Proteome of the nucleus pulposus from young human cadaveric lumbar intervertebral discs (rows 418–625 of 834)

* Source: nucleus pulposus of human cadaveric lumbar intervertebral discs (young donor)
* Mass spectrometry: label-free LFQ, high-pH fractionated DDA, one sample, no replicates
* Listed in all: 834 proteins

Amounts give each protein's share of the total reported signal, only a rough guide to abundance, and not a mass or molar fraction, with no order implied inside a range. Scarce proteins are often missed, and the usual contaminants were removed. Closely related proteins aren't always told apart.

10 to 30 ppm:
{"Gene": "ACTN1", "Protein": "Alpha-actinin-1"}
{"Gene": "AGL", "Protein": "Glycogen debranching enzyme"}
{"Gene": "AGRN", "Protein": "Agrin"}
{"Gene": "AKR1A1", "Protein": "Aldo-keto reductase family 1 member A1"}
{"Gene": "AKR7A2", "Protein": "Aflatoxin B1 aldehyde reductase member 2"}
{"Gene": "ANXA7", "Protein": "Annexin A7"}
{"Gene": "ARF1/ARF3", "Protein": "ADP-ribosylation factor 1"}
{"Gene": "ARPC4", "Protein": "Actin-related protein 2/3 complex subunit 4"}
{"Gene": "ASPH", "Protein": "Aspartyl/asparaginyl beta-hydroxylase"}
{"Gene": "ASS1", "Protein": "Argininosuccinate synthase"}
{"Gene": "ATP1A1", "Protein": "Sodium/potassium-transporting ATPase subunit alpha-1"}
{"Gene": "ATP2A1", "Protein": "Sarcoplasmic/endoplasmic reticulum calcium ATPase 1"}
{"Gene": "ATP5F1A", "Protein": "ATP synthase F(1) complex subunit alpha, mitochondrial"}
{"Gene": "ATP5F1B", "Protein": "ATP synthase F(1) complex subunit beta, mitochondrial"}
{"Gene": "ATP6AP2", "Protein": "Renin receptor"}
{"Gene": "BMP3", "Protein": "Bone morphogenetic protein 3"}
{"Gene": "BSG", "Protein": "Basigin"}
{"Gene": "C2", "Protein": "Complement C2"}
{"Gene": "CALD1", "Protein": "Caldesmon"}
{"Gene": "CANX", "Protein": "Calnexin"}
{"Gene": "CAPNS1", "Protein": "Calpain small subunit 1"}
{"Gene": "CAPZA1", "Protein": "F-actin-capping protein subunit alpha-1"}
{"Gene": "CAPZA2", "Protein": "F-actin-capping protein subunit alpha-2"}
{"Gene": "CASQ1", "Protein": "Calsequestrin-1"}
{"Gene": "CAVIN3", "Protein": "Caveolae-associated protein 3"}
{"Gene": "CBR1", "Protein": "Carbonyl reductase [NADPH] 1"}
{"Gene": "CCL21", "Protein": "C-C motif chemokine 21"}
{"Gene": "CCN6", "Protein": "Cellular communication network factor 6"}
{"Gene": "CCT4", "Protein": "T-complex protein 1 subunit delta"}
{"Gene": "CD55", "Protein": "Complement decay-accelerating factor"}
{"Gene": "CD81", "Protein": "CD81 antigen"}
{"Gene": "CDC42", "Protein": "Cell division control protein 42 homolog"}
{"Gene": "CDH13", "Protein": "Cadherin-13"}
{"Gene": "CFI", "Protein": "Complement factor I"}
{"Gene": "CFL1", "Protein": "Cofilin-1"}
{"Gene": "CFL2", "Protein": "Cofilin-2"}
{"Gene": "CGREF1", "Protein": "Cell growth regulator with EF hand domain protein 1"}
{"Gene": "CHI3L1", "Protein": "Chitinase-3-like protein 1"}
{"Gene": "CHI3L2", "Protein": "Chitinase-3-like protein 2"}
{"Gene": "CHID1", "Protein": "Chitinase domain-containing protein 1"}
{"Gene": "CHPF", "Protein": "Chondroitin sulfate synthase 2"}
{"Gene": "CKAP4", "Protein": "Cytoskeleton-associated protein 4"}
{"Gene": "CLTC", "Protein": "Clathrin heavy chain 1"}
{"Gene": "CPXM2", "Protein": "Inactive carboxypeptidase-like protein X2"}
{"Gene": "CRLF1", "Protein": "Cytokine receptor-like factor 1"}
{"Gene": "CTHRC1", "Protein": "Collagen triple helix repeat-containing protein 1"}
{"Gene": "CTSD", "Protein": "Cathepsin D"}
{"Gene": "CXCL14", "Protein": "C-X-C motif chemokine 14"}
{"Gene": "DDOST", "Protein": "Dolichyl-diphosphooligosaccharide--protein glycosyltransferase 48 kDa subunit"}
{"Gene": "DDX39B/DDX39A", "Protein": "Spliceosome RNA helicase DDX39B"}
{"Gene": "DES", "Protein": "Desmin"}
{"Gene": "DKK1", "Protein": "Dickkopf-related protein 1"}
{"Gene": "DNM2", "Protein": "Dynamin-2"}
{"Gene": "DUSP3", "Protein": "Dual specificity protein phosphatase 3"}
{"Gene": "DYNC1H1", "Protein": "Cytoplasmic dynein 1 heavy chain 1"}
{"Gene": "EEF1B2", "Protein": "Elongation factor 1-beta"}
{"Gene": "EEF1G", "Protein": "Elongation factor 1-gamma"}
{"Gene": "EIF4A2", "Protein": "Eukaryotic initiation factor 4A-II"}
{"Gene": "ENO2", "Protein": "Gamma-enolase"}
{"Gene": "ENO3", "Protein": "Beta-enolase"}
{"Gene": "ENPP1", "Protein": "Ectonucleotide pyrophosphatase/phosphodiesterase family member 1"}
{"Gene": "ERP44", "Protein": "Endoplasmic reticulum resident protein 44"}
{"Gene": "EZR", "Protein": "Ezrin"}
{"Gene": "F12", "Protein": "Coagulation factor XII"}
{"Gene": "F13A1", "Protein": "Coagulation factor XIII A chain"}
{"Gene": "FABP5", "Protein": "Fatty acid-binding protein 5"}
{"Gene": "FAM180A", "Protein": "Protein FAM180A"}
{"Gene": "FBLN2", "Protein": "Fibulin-2"}
{"Gene": "FCN3", "Protein": "Ficolin-3"}
{"Gene": "FLT1", "Protein": "Vascular endothelial growth factor receptor 1"}
{"Gene": "FSTL3", "Protein": "Follistatin-related protein 3"}
{"Gene": "GALNT1", "Protein": "Polypeptide N-acetylgalactosaminyltransferase 1"}
{"Gene": "GALNT5", "Protein": "Polypeptide N-acetylgalactosaminyltransferase 5"}
{"Gene": "GBA1", "Protein": "Lysosomal acid glucosylceramidase"}
{"Gene": "GDF5", "Protein": "Growth/differentiation factor 5"}
{"Gene": "GDI1", "Protein": "Rab GDP dissociation inhibitor alpha"}
{"Gene": "GMFB", "Protein": "Glia maturation factor beta"}
{"Gene": "GNAI2", "Protein": "Guanine nucleotide-binding protein G(i) subunit alpha-2"}
{"Gene": "GNAS", "Protein": "Guanine nucleotide-binding protein G(s) subunit alpha isoforms short"}
{"Gene": "GNB1", "Protein": "Guanine nucleotide-binding protein G(I)/G(S)/G(T) subunit beta-1"}
{"Gene": "GNPTG", "Protein": "N-acetylglucosamine-1-phosphotransferase subunit gamma"}
{"Gene": "GOT1", "Protein": "Aspartate aminotransferase, cytoplasmic"}
{"Gene": "GRN", "Protein": "Progranulin"}
{"Gene": "GSTO1", "Protein": "Glutathione S-transferase omega-1"}
{"Gene": "H1-10", "Protein": "Histone H1.10"}
{"Gene": "H6PD", "Protein": "GDH/6PGL endoplasmic bifunctional protein"}
{"Gene": "HADH", "Protein": "Hydroxyacyl-coenzyme A dehydrogenase, mitochondrial"}
{"Gene": "HEXA", "Protein": "Beta-hexosaminidase subunit alpha"}
{"Gene": "HNRNPA2B1", "Protein": "Heterogeneous nuclear ribonucleoproteins A2/B1"}
{"Gene": "HNRNPK", "Protein": "Heterogeneous nuclear ribonucleoprotein K"}
{"Gene": "HNRNPUL2", "Protein": "Heterogeneous nuclear ribonucleoprotein U-like protein 2"}
{"Gene": "HS6ST3", "Protein": "Heparan-sulfate 6-O-sulfotransferase 3"}
{"Gene": "HSP90AB1", "Protein": "Heat shock protein HSP 90-beta"}
{"Gene": "HSPA9", "Protein": "Stress-70 protein, mitochondrial"}
{"Gene": "IDH1", "Protein": "Isocitrate dehydrogenase [NADP] cytoplasmic"}
{"Gene": "IGF2", "Protein": "Insulin-like growth factor 2"}
{"Gene": "IGHD", "Protein": "Immunoglobulin delta heavy chain"}
{"Gene": "IGHG2", "Protein": "Immunoglobulin heavy constant gamma 2"}
{"Gene": "IGHG3", "Protein": "Immunoglobulin heavy constant gamma 3"}
{"Gene": "IGHV5-51", "Protein": "Immunoglobulin heavy variable 5-51"}
{"Gene": "ITGAV", "Protein": "Integrin alpha-V"}
{"Gene": "ITGB1", "Protein": "Integrin beta-1"}
{"Gene": "ITGB5", "Protein": "Integrin beta-5"}
{"Gene": "ITM2B", "Protein": "Integral membrane protein 2B"}
{"Gene": "LAMP1", "Protein": "Lysosome-associated membrane glycoprotein 1"}
{"Gene": "LDHB", "Protein": "L-lactate dehydrogenase B chain"}
{"Gene": "LMNB2", "Protein": "Lamin-B2"}
{"Gene": "LTBP3", "Protein": "Latent-transforming growth factor beta-binding protein 3"}
{"Gene": "MAMDC2", "Protein": "MAM domain-containing protein 2"}
{"Gene": "MDH2", "Protein": "Malate dehydrogenase, mitochondrial"}
{"Gene": "MINPP1", "Protein": "Multiple inositol polyphosphate phosphatase 1"}
{"Gene": "MMP2", "Protein": "72 kDa type IV collagenase"}
{"Gene": "MMRN2", "Protein": "Multimerin-2"}
{"Gene": "MPZ", "Protein": "Myelin protein P0"}
{"Gene": "MRC2", "Protein": "C-type mannose receptor 2"}
{"Gene": "MSMP", "Protein": "Prostate-associated microseminoprotein"}
{"Gene": "MYH10", "Protein": "Myosin-10"}
{"Gene": "MYH9", "Protein": "Myosin-9"}
{"Gene": "MYL11", "Protein": "Myosin regulatory light chain 11"}
{"Gene": "MYL2", "Protein": "Myosin regulatory light chain 2, ventricular/cardiac muscle isoform"}
{"Gene": "MYL6", "Protein": "Myosin light polypeptide 6"}
{"Gene": "MYO1C", "Protein": "Unconventional myosin-Ic"}
{"Gene": "MYOZ1", "Protein": "Myozenin-1"}
{"Gene": "NAP1L4", "Protein": "Nucleosome assembly protein 1-like 4"}
{"Gene": "NCL", "Protein": "Nucleolin"}
{"Gene": "NDNF", "Protein": "Protein NDNF"}
{"Gene": "NDUFA13", "Protein": "NADH dehydrogenase [ubiquinone] 1 alpha subcomplex subunit 13"}
{"Gene": "NEFL", "Protein": "Neurofilament light polypeptide"}
{"Gene": "NEO1", "Protein": "Neogenin"}
{"Gene": "NME2/NME2P1", "Protein": "Nucleoside diphosphate kinase B"}
{"Gene": "NQO2", "Protein": "Ribosyldihydronicotinamide dehydrogenase [quinone]"}
{"Gene": "NRP1", "Protein": "Neuropilin-1"}
{"Gene": "NSFL1C", "Protein": "NSFL1 cofactor p47"}
{"Gene": "NT5E", "Protein": "5'-nucleotidase"}
{"Gene": "OBSCN", "Protein": "Obscurin"}
{"Gene": "P3H1", "Protein": "Prolyl 3-hydroxylase 1"}
{"Gene": "PA2G4", "Protein": "Proliferation-associated protein 2G4"}
{"Gene": "PAMR1", "Protein": "Inactive serine protease PAMR1"}
{"Gene": "PAPSS2", "Protein": "Bifunctional 3'-phosphoadenosine 5'-phosphosulfate synthase 2"}
{"Gene": "PCBP1", "Protein": "Poly(rC)-binding protein 1"}
{"Gene": "PFN1", "Protein": "Profilin-1"}
{"Gene": "PGD", "Protein": "6-phosphogluconate dehydrogenase, decarboxylating"}
{"Gene": "PKD1", "Protein": "Polycystin-1"}
{"Gene": "PLEC", "Protein": "Plectin"}
{"Gene": "POSTN", "Protein": "Periostin"}
{"Gene": "PPBP", "Protein": "Platelet basic protein"}
{"Gene": "PPP2R1A", "Protein": "Serine/threonine-protein phosphatase 2A 65 kDa regulatory subunit A alpha isoform"}
{"Gene": "PRDX3", "Protein": "Thioredoxin-dependent peroxide reductase, mitochondrial"}
{"Gene": "PRDX4", "Protein": "Peroxiredoxin-4"}
{"Gene": "PRKCSH", "Protein": "Glucosidase 2 subunit beta"}
{"Gene": "PRSS23", "Protein": "Serine protease 23"}
{"Gene": "PSMA5", "Protein": "Proteasome subunit alpha type-5"}
{"Gene": "PSMB1", "Protein": "Proteasome subunit beta type-1"}
{"Gene": "PYGB", "Protein": "Glycogen phosphorylase, brain form"}
{"Gene": "RAB11B/RAB11A", "Protein": "Ras-related protein Rab-11B"}
{"Gene": "RAB1A/RAB1C", "Protein": "Ras-related protein Rab-1A"}
{"Gene": "RAB6A/RAB6B", "Protein": "Ras-related protein Rab-6A"}
{"Gene": "RAB7A", "Protein": "Ras-related protein Rab-7a"}
{"Gene": "RAC1/RAC2/RAC3", "Protein": "Ras-related C3 botulinum toxin substrate 1"}
{"Gene": "RACK1", "Protein": "Small ribosomal subunit protein RACK1"}
{"Gene": "RDX", "Protein": "Radixin"}
{"Gene": "RNH1", "Protein": "Ribonuclease inhibitor"}
{"Gene": "RPL22", "Protein": "Large ribosomal subunit protein eL22"}
{"Gene": "RPL31", "Protein": "Large ribosomal subunit protein eL31"}
{"Gene": "RPL4", "Protein": "Large ribosomal subunit protein uL4"}
{"Gene": "RPN1", "Protein": "Dolichyl-diphosphooligosaccharide--protein glycosyltransferase subunit 1"}
{"Gene": "RPN2", "Protein": "Dolichyl-diphosphooligosaccharide--protein glycosyltransferase subunit 2"}
{"Gene": "RPS16", "Protein": "Small ribosomal subunit protein uS9"}
{"Gene": "RPS18", "Protein": "Small ribosomal subunit protein uS13"}
{"Gene": "RPS3", "Protein": "Small ribosomal subunit protein uS3"}
{"Gene": "RPS5", "Protein": "Small ribosomal subunit protein uS7"}
{"Gene": "RPS9", "Protein": "Small ribosomal subunit protein uS4"}
{"Gene": "RPSA", "Protein": "Small ribosomal subunit protein uS2"}
{"Gene": "RRBP1", "Protein": "Ribosome-binding protein 1"}
{"Gene": "S100A11", "Protein": "Protein S100-A11"}
{"Gene": "SARS1", "Protein": "Serine--tRNA ligase, cytoplasmic"}
{"Gene": "SBDS", "Protein": "Ribosome maturation protein SBDS"}
{"Gene": "SCIN", "Protein": "Scinderin"}
{"Gene": "SELP", "Protein": "P-selectin"}
{"Gene": "SEMA3A", "Protein": "Semaphorin-3A"}
{"Gene": "SEMA3E", "Protein": "Semaphorin-3E"}
{"Gene": "SERPINF1", "Protein": "Pigment epithelium-derived factor"}
{"Gene": "SKP1", "Protein": "S-phase kinase-associated protein 1"}
{"Gene": "SLC25A4", "Protein": "ADP/ATP translocase 1"}
{"Gene": "SOD2", "Protein": "Superoxide dismutase [Mn], mitochondrial"}
{"Gene": "SPON1", "Protein": "Spondin-1"}
{"Gene": "SPON2", "Protein": "Spondin-2"}
{"Gene": "SPTAN1", "Protein": "Spectrin alpha chain, non-erythrocytic 1"}
{"Gene": "SPTB", "Protein": "Spectrin beta chain, erythrocytic"}
{"Gene": "STIP1", "Protein": "Stress-induced-phosphoprotein 1"}
{"Gene": "SWAP70", "Protein": "Switch-associated protein 70"}
{"Gene": "TALDO1", "Protein": "Transaldolase"}
{"Gene": "TES", "Protein": "Testin"}
{"Gene": "TGM2", "Protein": "Protein-glutamine gamma-glutamyltransferase 2"}
{"Gene": "TKT", "Protein": "Transketolase"}
{"Gene": "TMED10", "Protein": "Transmembrane emp24 domain-containing protein 10"}
{"Gene": "TNFAIP6", "Protein": "Tumor necrosis factor-inducible gene 6 protein"}
{"Gene": "TNNC1", "Protein": "Troponin C, slow skeletal and cardiac muscles"}
{"Gene": "TNNC2", "Protein": "Troponin C, skeletal muscle"}
{"Gene": "TPM1", "Protein": "Tropomyosin alpha-1 chain"}
{"Gene": "TXN", "Protein": "Thioredoxin"}
{"Gene": "TXNDC5", "Protein": "Thioredoxin domain-containing protein 5"}
{"Gene": "UCHL1", "Protein": "Ubiquitin carboxyl-terminal hydrolase isozyme L1"}
{"Gene": "VAPA", "Protein": "Vesicle-associated membrane protein-associated protein A"}
{"Gene": "VAT1", "Protein": "Synaptic vesicle membrane protein VAT-1 homolog"}
{"Gene": "YWHAB", "Protein": "14-3-3 protein beta/alpha"}
{"Gene": "YWHAH", "Protein": "14-3-3 protein eta"}
{"Gene": "ZG16", "Protein": "Zymogen granule membrane protein 16"}